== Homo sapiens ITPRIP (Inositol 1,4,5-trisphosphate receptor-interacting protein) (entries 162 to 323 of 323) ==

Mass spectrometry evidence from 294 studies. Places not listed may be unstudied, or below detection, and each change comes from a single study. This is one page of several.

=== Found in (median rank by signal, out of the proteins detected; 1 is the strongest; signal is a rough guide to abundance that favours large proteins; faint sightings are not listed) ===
• T-REx-293 cells  no. 5000 of 8900 (1 study)
• Huh7 cells  no. 5300 of 9800 (3 studies, 3500 to 6100)
• leukemic stem/progenitor cells  no. 4700 of 7800 (1 study)
• AC16 cells  no. 4300 of 6500 (2 studies, 4200 to 4400)
• AML cells  no. 4200 of 6000 (1 study)
• K562 cells  no. 4900 of 8200 (2 studies, 4000 to 5700)
• KG-1 cells  no. 4200 of 6000 (1 study)
• SNU-C5 cells  no. 4800 of 8000 (1 study)
• osteosarcoma cells  no. 4600 of 7100 (1 study)
• SK-MEL-2 cells  no. 5000 of 8000 (1 study)
• skin tumor  no. 4500 of 6500 (1 study)
• renal proximal tubular epithelial cells (Homo sapiens with BK polyomavirus)  no. 4400 of 6400 (1 study)
• HEK293T cells  no. 5400 of 9100 (4 studies, 660 to 6300)
• cultured breast cell line  no. 4700 of 6900 (1 study)
• OV231 cells  no. 4800 of 7200 (1 study)
• glioblastoma cells  no. 5400 of 8700 (2 studies, 3800 to 7000)
• NALM-6 cells  no. 5200 of 8100 (1 study)
• HCT116 cells  no. 5500 of 9000 (3 studies, 4000 to 7000)
• embryoid bodies  no. 5700 of 9500 (1 study)
• induced pluripotent stem cells  no. 5100 of 7800 (5 studies, 3700 to 5900)
• SW480 cells  no. 5200 of 7900 (1 study)
• D283 Med cells  no. 5700 of 9600 (1 study)
• iPSC-derived neural cells  no. 5300 of 8300 (1 study)
• foreskin fibroblasts  no. 5000 of 7200 (1 study)
• A375 cells  no. 5300 of 8100 (3 studies, 5000 to 5600)
• Mast97 cells  no. 5500 of 8700 (1 study)
• cultured cancer cells  no. 5400 of 8300 (1 study)
• HT-29 cells  no. 5200 of 7500 (1 study)
• medulloblastoma  no. 5500 of 8200 (1 study)
• iPSC-derived neuronal cells  no. 5300 of 7600 (1 study)
• medulloblastoma tumor  no. 5500 of 8300 (1 study)
• BT-20 cells  no. 5500 of 8100 (1 study)
• NCI-H2030 cells  no. 5500 of 7900 (1 study)
• LS180 cells  no. 6600 of 11000 (1 study)
• MCF7 cells  no. 6000 of 8700 (2 studies, 5900 to 6000)
• MDA-MB-468 cells  no. 6700 of 11000 (1 study)
• lymphoma cell lines  no. 6200 of 9100 (1 study)
• head and neck squamous cell carcinoma tumor  no. 6400 of 9200 (1 study)

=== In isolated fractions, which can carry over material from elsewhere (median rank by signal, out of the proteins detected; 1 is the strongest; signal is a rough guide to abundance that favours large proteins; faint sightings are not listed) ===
• fibroblasts, nucleus (Homo sapiens with Murine respirovirus)  no. 1100 of 6600 (1 study)
• retinal pigment epithelium, mitochondria-enriched fraction  no. 960 of 4100 (1 study)
• fibroblasts, nucleus  no. 1300 of 6600 (1 study)
• HEK293T cells, REEP5-positive ER membrane vesicles  no. 1000 of 3700 (1 study)

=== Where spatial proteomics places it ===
• endoplasmic reticulum (UniProt gives cell membrane and nucleus)  MRC-5 cells, fibroblasts, HEK293 cells, THP-1 cells
• chromatin  A549 cells

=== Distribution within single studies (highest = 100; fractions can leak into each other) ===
• pleura cancer cell lines 100, upper aerodigestive tract cancer cell lines 96, thyroid cancer cells 88, central nervous system cancer cell lines 72, down to autonomic ganglia cancer cell lines 32
• BT-549 cells 100, HCC1954 cells 81, HCC70 cells 80, SK-BR-3 cells 63, down to LCC2 cells 41
• SUM149PT cells 100, CAL-51 cells 85, BT-20 cells 80, MDA-MB-157 cells 79, down to T47D cells 30
• SUM185PE cells 100, BT-549 cells 58, MDA-MB-231 cells 57, MDA-MB-468 cells 42, down to MDA-MB-453 cells 30
• hepatic stellate cells 100, Kupffer cells 44, liver sinusoidal endothelial cells 37
• Kasumi-10 cells 100, TMD5 cells 77, TALL-104 cells 76, COG-LL-355h cells 76, down to HPB-ALL cells 20
• SU.86.86 cells 100, KYSE-270 cells 28
• CAL-33 cells 100, Jurkat cells 70, HEK293T cells 36, SK-N-AS cells 17
• SK-MEL-147 cells 100, BLM cells 81, LPS141 cells 73, NCI-H1975 cells 67, down to A431 cells 21
• PANC-1 cells 100, AsPC-1 cells 30, SW1990 cells 11, HPAC cells 3, down to Panc 10.05 cells 2
• astrocytes 100, GIN28 cells 72, GIN31 cells 40, GIN8 cells 30
• fractions of HEK293T cells: REEP5-positive ER membrane vesicles 100, microsomes 8, whole 3
• fractions of HEK293T cells: SEC61b-positive ER membrane vesicles 100, microsomes 15, whole 8

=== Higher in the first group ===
• human 1BR3-hTERT immortalized fibroblasts; 6 Gy irradiation (48 h) vs untreated, in PBRM1 knockout cells: 1.6x (n=2)
• human A375 melanoma cells; riboflavin-deficient vs 1 µM riboflavin medium, 144 h: 1.5x (n=5)
• human A375 melanoma cells; CR-1-31-B (10 nM, 36 h) vs DMSO: 1.9x (n=4)
• human A549 cells; NS1 G184R vs NS1 G184 virus (F103/M106 background): 1.5x (n=6)
• human A549 cells; NS1 G184R vs NS1 G184 virus (dsRNA-binding mutant, F103/M106 background): 1.7x (n=6)
• human stem cell-derived lung alveolar type II epithelial cells; nsp15 H235A EndoU mutant vs wild-type SARS-CoV-2 (72 h): 1.7x (n=3)
• human ASC/TERT1 adipose-derived mesenchymal stem cells carrying an empty vector; osteogenic induction for 14 days vs growth medium (day 0), mock control cells: 1.9x (n=3)
• human bone marrow-derived mesenchymal stromal cells expanded in culture; adipogenic differentiation (14 days) vs undifferentiated: 1.7x (n=5)
• cultured human cells; covalent PIN1 inhibitor CL41 vs DMSO: 1.5x (n=2)
• cultured human cells; covalent PIN1 inhibitor CL71 vs DMSO: 1.4x (n=2)
• cultured human cells (FamC set); Torin plus CK2 inhibitor vs Torin alone: 1.4x (n=4)
• cultured human cells (FamC set); Torin plus ATR inhibitor vs Torin alone: 1.6x (n=4)
• FACS-sorted erythroid cells from in vitro differentiation of human CD34+ hematopoietic stem and progenitor cells; polychromatophilic stage vs late basophilic stage: 1.6x (n=4)
• human gingival fibroblasts cultured in vitro; HSV-1 infection 36 h vs 0 h: 2.3x (n=3)
• human gingival fibroblasts cultured in vitro; HSV-1 infection 48 h vs 0 h: 2.4x (n=3)
• human gingival fibroblasts cultured in vitro; HSV-1 infection 72 h vs 0 h: 2.4x (n=3)
• human GSC456 glioblastoma stem cells; YRDC knockdown vs control knockdown, both in high threonine medium: 1.5x (n=4)
• human HEK293 Flp-In T-REx cells with tetracycline-induced KRAS-APEX2 fusion; KRAS G12D vs wild-type KRAS expression: 1.8x (n=3)
• human HEK293 cells; ATP5F1B knockout vs wild type: 1.9x (n=3)
• human HEK293 wild-type cells; hypoxia (1% O2, 1 week) vs normoxia (21% O2): 3x (n=3)
• human HEK293T cells; chronic heat stress 39 °C for 4 days vs 37 °C, Hsp90β knockout: 2.2x (n=3)
• human HEK293T cells; NDUFB3 knockout vs wild type: 1.5x (n=3)
• human HepG2 cells; PRMT6 knockout vs none, both in JMJD5 knockout cells: 1.6x (n=3)
• human HFF-1 foreskin fibroblasts; HCMV infection (72 h) vs mock, in wild-type cells: 1.7x (n=4)
• human HFF-1 foreskin fibroblasts; HCMV infection (48 h) vs mock, in ZAP knockout cells: 1.8x (n=4)
• human HFF-1 foreskin fibroblasts; HCMV infection (72 h) vs mock, in ZAP knockout cells: 1.7x (n=4)
• human HFFF-TERT telomerase-immortalised foreskin fibroblasts; heat-inactivated MVA (18 h) vs mock-infected: 2.9x (n=2)
• human HT29 colorectal cancer cells; PHD2 and GSTP1 double knockout vs control: 1.6x (n=3)
• human hTERT-RPE-1 cells synchronised with palbociclib; 10 h (G2) vs 0 h after release from palbociclib arrest: 1.4x (n=2)
• human hTERT-RPE-1 cells synchronised with palbociclib; 15 h (M/early G1) vs 0 h after release from palbociclib arrest: 1.4x (n=2)
• proliferative early-passage human IMR90 lung fibroblasts; hydrogen peroxide (2 h, lysed 24 h later) vs untreated: 2.1x (n=3)
• human IMR90 lung fibroblasts; 8 uM Bortezomib (4 h) vs untreated, proliferative cells: 1.7x (n=4)
• human IMR90 lung fibroblasts; 8 uM Bortezomib (4 h) vs untreated, senescent cells: 1.6x (n=4)
• human iPSC-derived endothelial cells vs human induced pluripotent stem cells; iPSC-derived endothelial cells (day 21) vs undifferentiated iPSCs: 2.4x (n=3)
• human JMSU1 bladder cancer cells; erdafitinib-resistant vs parental: 1.9x (n=3)
• human K562 leukemia cells; CDS2 knockout vs control sgRNA: 2.9x (n=4)
• human KGN granulosa tumor cells; 50 µM forskolin (24 h) vs ethanol solvent control: 2.4x (n=3)
• membrane proteins from human lung adenocarcinoma cell lines; CL1-5 cell line vs CL1-0 cell line: 14x (n=3)
• human MCF10A cells; TGF-β1 (10 days) vs untreated: 1.5x (n=2)
• human MIA PaCa-2 pancreatic cancer cells; JPH203 vs untreated: 1.3x (n=3)
• in vitro polarized macrophages derived from blood monocytes of healthy donors; M1 polarization (LPS + IFN-gamma) vs M2 polarization (IL-4 + IL-13): 7.8x (n=3)
• human NCI-H1944 lung adenocarcinoma cells; IFN-γ (48 h) vs no IFN-γ, both with PTP4A1 siRNA: 1.3x (n=3)
• human PaTu-8988T pancreatic cancer cells; 500 nM brequinar (24 h) vs DMSO: 1.4x (n=3)
• human PaTu-8988T pancreatic cancer cells; 5 uM brequinar (24 h) vs DMSO: 1.5x (n=3)
• human induced pluripotent stem cell-derived retinal pigment epithelium monolayers; 12 h after enzymatic dissociation vs undissociated monolayer: 1.3x (n=3)
• in vitro differentiated human SGBS adipocytes; 10 µM TBBPA vs DMSO (8 days): 4x (n=4)
• in vitro differentiated human SGBS adipocytes; 10 µM TCBPA vs DMSO (8 days): 2.5x (n=4)
• human SH-SY5Y neuroblastoma cells; differentiation for 10 days vs undifferentiated, wild type: 2.7x (n=3)
• human SKOV3-IP1 ovarian cancer cells; 500 nM decitabine vs untreated: 3.5x (n=3)
• human SU-DHL-6 diffuse large B cell lymphoma cells; DOT1L inhibitor plus EZH2 inhibitor vs DMSO: 1.5x (n=4)
• human SW620 colorectal adenocarcinoma cells vs human SW480 colorectal adenocarcinoma cells; SW620 vs SW480 cells: 1.6x (n=3)
• PMA-differentiated human THP-1 macrophages vs human THP-1 cells; PMA-differentiated M0 macrophages vs undifferentiated THP-1 monocytes: 2.2x (n=3)
• human U1 promonocytic cells latently infected with HIV-1; DON plus prostratin vs untreated: 1.4x (n=3)
• human U251 glioblastoma cells under continuous temozolomide treatment; temozolomide for 3 days vs untreated: 1.9x (n=5)
• human U251 glioblastoma cells under continuous temozolomide treatment; temozolomide for 6 days vs untreated: 3.1x (n=5)
• human U251 glioblastoma cells under continuous temozolomide treatment; temozolomide for 10 days vs untreated: 2.2x (n=5)
• human U937 promonocytic cells; DON vs untreated: 1.4x (n=3)
• human U937 promonocytic cells; DON plus prostratin vs untreated: 1.3x (n=3)
• human WaGa Merkel cell carcinoma cells; TA shRNA knockdown vs no knockdown, both with doxycycline for 9 days: 1.6x (n=3)

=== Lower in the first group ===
• human 22Rv1 prostate cancer cells vs human RWPE-1 benign prostate epithelial cells; 22Rv1 prostate cancer cells vs benign RWPE-1 cells, both in MEM: quantified only in RWPE-1 MEM (n=3)
• human A431 epidermoid carcinoma cells; gefitinib (48 h) vs untreated, both with control siRNA: 1.3x (n=3)
• primary B cells isolated from human peripheral blood and cultured; EBV infection (2 days) vs uninfected: 1.8x (n=3)
• primary B cells isolated from human peripheral blood and cultured; EBV infection (4 days) vs uninfected: 3.5x (n=3)
• primary B cells isolated from human peripheral blood and cultured; EBV infection (7 days) vs uninfected: 4.1x (n=3)
• primary B cells isolated from human peripheral blood and cultured; EBV infection (14 days) vs uninfected: 4.3x (n=3)
• primary B cells isolated from human peripheral blood and cultured; EBV infection (28 days) vs uninfected: 4x (n=3)
• adipocytes differentiated in culture from stromal vascular fraction cells of human subcutaneous adipose tissue; rosiglitazone vs solvent control: 2x (n=7)
• embryoid bodies differentiated from human H9 embryonic stem cells vs human H9 embryonic stem cells; embryoid body differentiation vs undifferentiated stem cells: 1.4x (n=3)
• laser-microdissected epithelial cells from human fallopian tube lesions and high-grade serous carcinoma; invasive carcinoma vs FOXJ1-negative epithelium: 2.1x (n=6)
• patient-derived GNS166 glioma stem cells cultured as adherent neural stem cell cultures; 5 µM FRB44 vs untreated: 1.8x (n=4)
• patient-derived GNS166 glioma stem cells cultured as adherent neural stem cell cultures; 5 µM FRB56 vs untreated: 1.8x (n=4)
• human HT-1080 cells; PSTK knockout vs wild type: 2x (n=5)
• human HT-1080 cells; PSTK knockout vs wild type, both treated with BSO: 1.8x (n=5)
• induced hepatocytes differentiated from human iPSCs in culture vs human induced pluripotent stem cells; induced hepatocytes vs iPSCs, both control: 2.8x (n=5)
• H9 human embryonic stem cells differentiating into induced neurons by NGN2 induction; day 4 vs day 0 of neuronal differentiation: 2x (n=2)
• H9 human embryonic stem cells differentiating into induced neurons by NGN2 induction; day 6 vs day 0 of neuronal differentiation: 1.4x (n=2)
• H9 human embryonic stem cells differentiating into induced neurons by NGN2 induction; day 8 vs day 0 of neuronal differentiation: 1.4x (n=2)
• human iPSC-derived cells carrying doxycycline-inducible NGN2, cultured feeder-free; day 7 of neuronal induction vs undifferentiated iPSCs: 1.7x (n=3)
• human KOLF2.1J iPSCs differentiated into neurons in culture; day 28 of neuronal differentiation vs undifferentiated iPSCs: 2.6x (n=5)
• immortalized human KM155C25 skeletal muscle satellite cells; differentiation day 3 (72 h) vs proliferating myoblasts (day -1): 1.4x (n=3)
• immortalized human KM155C25 skeletal muscle satellite cells; differentiation day 4 (96 h) vs proliferating myoblasts (day -1): 1.4x (n=3)
• human LNCaP prostate cancer cells vs human RWPE-1 benign prostate epithelial cells; LNCaP prostate cancer cells vs benign RWPE-1 cells, both in MEM: 4.5x (n=3)
• primary human monocyte-derived macrophages differentiated in vitro from blood CD14+ monocytes; M2a (M-CSF, then IL-4 and IL-13) vs M1 (GM-CSF, then LPS and IFN-γ): quantified only in M1 (n=4)
• human PANC-1 pancreatic cancer cells; RMC-7977 (24 h) vs DMSO: 1.7x (n=3)
• human PANC-1 pancreatic cancer cells; RMC-7977 (168 h) vs DMSO: 1.5x (n=3)
• human PC3 prostate cancer cells vs human RWPE-1 benign prostate epithelial cells; PC3 prostate cancer cells vs benign RWPE-1 cells, both in MEM: 4.3x (n=3)
• human RD embryonal rhabdomyosarcoma cells; STAU1 knockdown vs control: 3.2x (n=3)
• human ReNcell neural stem cells differentiated into neurons; day 8 vs day 0 of neuronal induction, 2D culture: 2x (n=2)
• human ReNcell neural stem cells differentiated into neurons; day 3 vs day 0 of neuronal induction, 3D culture: 2.3x (n=2)
• human ReNcell neural stem cells differentiated into neurons; day 8 vs day 0 of neuronal induction, 3D culture: 2.3x (n=2)
• human RWPE-1 benign prostate epithelial cells; KSFM vs MEM culture medium in RWPE-1 cells: 1.6x (n=3)
• human umbilical vein endothelial cells (HUVEC) cultured under flow or static conditions; oscillatory shear stress vs static: 1.5x (n=4)

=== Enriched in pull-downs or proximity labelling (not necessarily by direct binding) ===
• anti-HA pull-downs from human A549 cells expressing HA-tagged viral proteins; HA-SARS-CoV-2 ORF3 pull-down vs control pull-down: 5.9x (n=4)
• anti-FLAG pull-downs from human BT-12 atypical teratoid rhabdoid tumor cells; 3xFLAG-AMBRA1 pull-down vs 3xFLAG alone: 3.2x (n=5)
• neutravidin pull-downs of clicked probe-labeled proteins from human epithelial cancer cells; x-alk-TA probe with UV vs without UV: 6.1x (n=4)
• pull-downs of SFB-tagged proteins from human HEK293T cells; SFB-FAM134B pull-down vs SFB-empty pull-down, both with non-targeting siRNA: quantified only in FAM134B NT (n=3)
• anti-FLAG pull-downs from human HEK293T cells co-expressing PLD3 and FICD; PLD3-FLAG pull-down vs untagged PLD3 control: quantified only in PLD3-FLAG bait (n=3)
• streptavidin pull-downs from ER membrane fractions of human HEK293T cells treated with oleic acid; TurboID-TMEM120A vs TurboID-NES: 7.7x (n=3)
• GFP-Trap pull-downs from lentivirally transduced human HUVECs; mEGFP-SEC22B pull-down vs mEGFP alone pull-down: quantified only in SEC22B-GFP (n=3)

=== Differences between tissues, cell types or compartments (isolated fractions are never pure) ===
• Homo sapiens CD4+ T cells; membrane/organelle fraction vs cytosol, resting cells: 2.9x higher (n=3)
• laser-microdissected epithelial cells from human fallopian tube lesions and high-grade serous carcinoma; FOXJ1-positive vs FOXJ1-negative epithelium: 2.1x lower (n=25)
• Homo sapiens; hepatic stellate cells vs hepatocytes: quantified only in Stellate cells (n=3)
• Homo sapiens; low-density vs normal-density neutrophils, both from G-CSF-treated donors: 4.1x lower (n=6)
• Homo sapiens; skull vs pelvis: 2.8x higher (n=15)
• Homo sapiens; skull vs vertebra: 2.2x higher (n=15)